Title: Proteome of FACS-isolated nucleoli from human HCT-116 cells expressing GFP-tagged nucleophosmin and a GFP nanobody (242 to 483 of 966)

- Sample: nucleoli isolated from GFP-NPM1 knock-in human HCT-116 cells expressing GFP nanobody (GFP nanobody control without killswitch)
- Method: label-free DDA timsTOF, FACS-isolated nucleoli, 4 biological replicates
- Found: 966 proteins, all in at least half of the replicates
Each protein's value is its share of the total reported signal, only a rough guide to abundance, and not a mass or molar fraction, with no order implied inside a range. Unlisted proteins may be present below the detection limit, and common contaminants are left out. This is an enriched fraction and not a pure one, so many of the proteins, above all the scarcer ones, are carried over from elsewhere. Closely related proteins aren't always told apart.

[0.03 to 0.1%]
ABCF1: annotated in: cytoplasm and nucleus; ACTC1/ACTA2/ACTG2/…: annotated in: cytoplasm and cytoskeleton; ADNP: annotated in: nucleus and chromosome; AKAP8: annotated in: nucleus and nucleolus; ALKBH5: annotated in: nucleus; ANXA2/ANXA2P2: annotated in: secreted and extracellular space; BCLAF1: annotated in: cytoplasm and nucleus; BOP1: annotated in: nucleus and nucleolus; C11orf98; C1QBP: annotated in: mitochondrion and nucleus; CALM3/CALM2/CALM1: annotated in: cytoplasm and cytoskeleton; CBX1: annotated in: nucleus; CBX5: annotated in: nucleus and chromosome; CCDC59: annotated in: nucleus; CCNT1: annotated in: nucleus; CDC5L: annotated in: nucleus and cytoplasm; CENPV: annotated in: chromosome and centromere.
CGGBP1: annotated in: nucleus; CHD4: annotated in: nucleus and cytoplasm; CIRBP: annotated in: nucleus and nucleoplasm; CLIC1: annotated in: nucleus and cytoplasm; CMSS1; CRIP1; CSE1L: annotated in: cytoplasm and nucleus; CUSTOS: annotated in: nucleus; DDX17: annotated in: nucleus and nucleolus; DDX46: annotated in: nucleus and cajal body; DDX50: annotated in: nucleus and nucleolus; DDX51: annotated in: nucleus and nucleolus; DDX52: annotated in: nucleus and nucleolus; DDX56: annotated in: nucleus and nucleolus; DEK: annotated in: nucleus; DIMT1: annotated in: nucleus and nucleoplasm; DNAJC8: annotated in: nucleus.
DNAJC9: annotated in: nucleus and cytoplasm; DNMT1: annotated in: nucleus; EEF1B2; EEF2: annotated in: cytoplasm and nucleus; EIF2S2: annotated in: cytoplasm and cytosol; EIF4A1: annotated in: cytoplasm and perinuclear region; EIF4A3: annotated in: nucleus and cytoplasm; EIF4H: annotated in: cytoplasm and perinuclear region; EIF5B: annotated in: cytoplasm; EIF6: annotated in: cytoplasm and nucleus; ELOA: annotated in: nucleus; EMG1: annotated in: nucleus and nucleolus; EXOSC1: annotated in: nucleus and nucleolus; EXOSC4: annotated in: cytoplasm and nucleus; EXOSC6: annotated in: cytoplasm and nucleus; EXOSC7: annotated in: nucleus and nucleolus; EXOSC8: annotated in: cytoplasm and nucleus.
EXOSC9: annotated in: cytoplasm and nucleus; FABP5: annotated in: cytoplasm and nucleus; FAU: annotated in: cytoplasm and nucleus; FSAF1: annotated in: chromosome and nucleus; FUBP1: annotated in: nucleus; GPKOW: annotated in: nucleus; GTF2F2: annotated in: nucleus; GTF2I: annotated in: cytoplasm and nucleus; HEXIM1: annotated in: nucleus and cytoplasm; HIRIP3: annotated in: nucleus; HMGN1: annotated in: nucleus and cytoplasm; HMGN2: annotated in: nucleus and cytoplasm; HNRNPA0: annotated in: nucleus; HNRNPH1: annotated in: nucleus and nucleoplasm; HNRNPK: annotated in: cytoplasm and nucleus; HNRNPL: annotated in: nucleus and nucleoplasm; HNRNPM: annotated in: nucleus and nucleolus.
HSP90AA1: annotated in: nucleus and cytoplasm; HSPA5: annotated in: endoplasmic reticulum and melanosome; IK: annotated in: nucleus and nucleoplasm; KHSRP: annotated in: nucleus and cytoplasm; KIFC1: annotated in: nucleus and cytoplasm; LMNB1: annotated in: nucleus; MATR3: annotated in: nucleus; MDN1: annotated in: nucleus and nucleolus; MEPCE: annotated in: nucleus; MFAP1: annotated in: nucleus; MTA2: annotated in: nucleus; MYH9: annotated in: cytoplasm and cytoskeleton; MYL6; NELFA: annotated in: nucleus; NGDN: annotated in: nucleus and nucleolus; NME2: annotated in: cytoplasm and cell projection; NOC2L: annotated in: nucleus and nucleoplasm.
NOL10: annotated in: nucleus and nucleolus; NOL6: annotated in: nucleus and nucleolus; NOM1: annotated in: nucleus and nucleolus; NOSIP: annotated in: cytoplasm and nucleus; NUP50: annotated in: nucleus and nuclear pore complex; NUSAP1: annotated in: cytoplasm and nucleus; PA2G4: annotated in: cytoplasm and nucleus; PAICS; PAK1IP1: annotated in: nucleus and nucleolus; PCNA: annotated in: nucleus; PDAP1; PES1: annotated in: nucleus and nucleolus; PGK1: annotated in: cytoplasm and cytosol; PNN: annotated in: nucleus and cell junction; POLD3: annotated in: cytoplasm and nucleus; POLR1B: annotated in: nucleus and nucleolus; POLR1E: annotated in: nucleus and nucleolus.
POLR1F: annotated in: nucleus and nucleolus; POP1: annotated in: nucleus and nucleolus; PPIL4: annotated in: nucleus; PQBP1: annotated in: nucleus and cytoplasmic granule; PRDX2: annotated in: cytoplasm; PRKDC: annotated in: nucleus and nucleolus; PRPF19: annotated in: nucleus and nucleoplasm; PRPF3: annotated in: nucleus; PRPF4: annotated in: nucleus; PRPF6: annotated in: nucleus and nucleoplasm; PUM3: annotated in: nucleus and nucleolus; RAN: annotated in: nucleus and cytoplasm; RBBP4: annotated in: nucleus and chromosome; RBBP6: annotated in: nucleus and nucleolus; RBM14: annotated in: nucleus and nucleolus; RBM19: annotated in: nucleus and nucleolus; RBM3: annotated in: nucleus and cytoplasm.
RBM8A: annotated in: nucleus and cytoplasm; RCC1: annotated in: nucleus and chromosome; RIF1: annotated in: nucleus and chromosome; RPL14: annotated in: cytoplasm; RPL15: annotated in: cytoplasm; RPL19: annotated in: cytoplasm; RPL24: annotated in: cytoplasm; RPL34: annotated in: cytoplasm and cytosol; RPS10: annotated in: cytoplasm and nucleus; RPS12: annotated in: cytoplasm and nucleus; RPS13: annotated in: cytoplasm and nucleus; RPS17: annotated in: cytoplasm and nucleus; RPS19: annotated in: cytoplasm and nucleus; RPS23: annotated in: cytoplasm and cytosol; RPS25: annotated in: cytoplasm; RPS6: annotated in: cytoplasm and nucleus; RRP36: annotated in: nucleus and nucleolus.
RUVBL1: annotated in: nucleus and nucleoplasm; S100A8: annotated in: secreted and cytoplasm; SAFB: annotated in: nucleus; SART1: annotated in: nucleus; SART3: annotated in: nucleus and nucleoplasm; SDAD1: annotated in: nucleus and nucleolus; SERBP1: annotated in: cytoplasm and nucleus; SET: annotated in: cytoplasm and cytosol; SF3A1: annotated in: nucleus; SMC1A: annotated in: nucleus and chromosome; SMC3: annotated in: nucleus and chromosome; SMNDC1: annotated in: nucleus and cajal body; SNIP1: annotated in: nucleus; SNRPA: annotated in: nucleus; SNRPA1: annotated in: nucleus; SNRPC: annotated in: nucleus; SNRPD2: annotated in: cytoplasm and cytosol.
SNW1: annotated in: nucleus; SRP9: annotated in: cytoplasm; SRSF10: annotated in: nucleus and cytoplasm; STAU1: annotated in: cytoplasm and rough endoplasmic reticulum; SYNCRIP: annotated in: cytoplasm and microsome; TCEA1: annotated in: nucleus; TENT4B: annotated in: nucleus and nucleolus; TEX10: annotated in: nucleus and nucleoplasm; TKT; TPI1: annotated in: cytoplasm; TPX2: annotated in: nucleus and cytoplasm; TTF1: annotated in: nucleus and nucleolus; TUBA1B/TUBA1A/TUBA3D/…: annotated in: cytoplasm and cytoskeleton; TUBB4B: annotated in: cytoplasm and cytoskeleton; U2SURP: annotated in: nucleus; UHRF1: annotated in: nucleus; URB1: annotated in: nucleus and nucleolus.
UTP18: annotated in: nucleus and nucleolus; UTP20: annotated in: nucleus and nucleolus; UTP23: annotated in: nucleus and nucleolus; VIM: annotated in: cytoplasm and cytoskeleton; WDHD1: annotated in: nucleus and nucleoplasm; WDR18: annotated in: nucleus and nucleolus; WDR3: annotated in: nucleus and nucleolus; WDR36: annotated in: nucleus and nucleolus; WDR75: annotated in: nucleus and nucleolus; XRCC1: annotated in: nucleus and chromosome; XRN2: annotated in: nucleus and nucleolus; YBX1: annotated in: cytoplasm and nucleus; YBX3: annotated in: cytoplasm and nucleus; YLPM1: annotated in: nucleus; YWHAE: annotated in: nucleus and cytoplasm; YWHAZ: annotated in: cytoplasm and melanosome; ZCCHC9: annotated in: nucleus and nucleolus.
ZFP91: annotated in: nucleus; ZFR: annotated in: nucleus and cytoplasm; ZNF207: annotated in: nucleus and chromosome.

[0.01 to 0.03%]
ACIN1: annotated in: nucleus and nucleoplasm; API5: annotated in: nucleus and cytoplasm; BAZ1B: annotated in: nucleus; BRD2: annotated in: nucleus and chromosome; CDC37: annotated in: cytoplasm; CENPC: annotated in: nucleus and chromosome; CHAF1B: annotated in: nucleus and cytoplasm; COIL: annotated in: nucleus and cajal body; DDX55: annotated in: nucleus and nucleoplasm; DHX38: annotated in: nucleus; DNAJA1: annotated in: membrane and cytoplasm; EDF1: annotated in: cytoplasm and nucleus; EIF1: annotated in: cytoplasm; HMGN5: annotated in: nucleus; JPT2: annotated in: cytoplasm and nucleus; KIF2C: annotated in: cytoplasm and cytoskeleton; KIF4A: annotated in: nucleus and cytoplasm; LDHB: annotated in: cytoplasm and mitochondrion; LGALS1: annotated in: secreted and extracellular space.
NIP7: annotated in: nucleus and nucleolus; NUMA1: annotated in: nucleus and nucleoplasm; PEBP1: annotated in: cytoplasm; POLR1A: annotated in: nucleus and nucleolus; POLR1D: annotated in: nucleus and nucleolus; PUF60: annotated in: nucleus; RBM39: annotated in: nucleus; RFC4: annotated in: nucleus; RPA3: annotated in: nucleus; RPL38: annotated in: cytoplasm; RPS18: annotated in: cytoplasm; RPS7: annotated in: cytoplasm and cytoskeleton; RRP7A: annotated in: nucleus and nucleolus; RTF1: annotated in: nucleus and nucleoplasm; SLX9: annotated in: nucleus and nucleolus; SMARCC1: annotated in: nucleus and cytoplasm; SNRNP70: annotated in: nucleus and nucleoplasm; SNRPB/SNRPN: annotated in: cytoplasm and cytosol; SNRPD3: annotated in: cytoplasm and cytosol.
SRBD1; SRRT: annotated in: nucleus and nucleoplasm; SRSF9: annotated in: nucleus; TCERG1: annotated in: nucleus; TERF2: annotated in: nucleus and chromosome; TMA7/TMA7B; TRMT1: annotated in: mitochondrion and nucleus; TRMT1L: annotated in: nucleus and nucleolus; TSPYL1: annotated in: nucleus and nucleolus; TSR1: annotated in: nucleus and nucleolus; UTP6: annotated in: nucleus and nucleolus; ZC3H8: annotated in: nucleus; ZNF280C: annotated in: nucleus; ZNF512: annotated in: nucleus.